LOC542395 (Tubulin alpha chain) in Zea mays

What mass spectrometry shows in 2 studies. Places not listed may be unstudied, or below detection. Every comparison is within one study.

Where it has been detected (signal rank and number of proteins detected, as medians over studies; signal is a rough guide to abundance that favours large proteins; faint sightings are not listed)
- leaf; rank 120 of 1500 (1 study)
- root; rank 650 of 1100 (2 studies, 520 to 770)

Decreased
- PEG osmotic stress vs control in tolerant line [leaves of popcorn maize seedlings of the osmotic-tolerant inbred line 1824-2]: 1.6× (n=3)
- PEG osmotic stress vs control in sensitive line [leaves of popcorn maize seedlings of the osmotic-sensitive inbred line 1877-3]: 2.6× (n=3)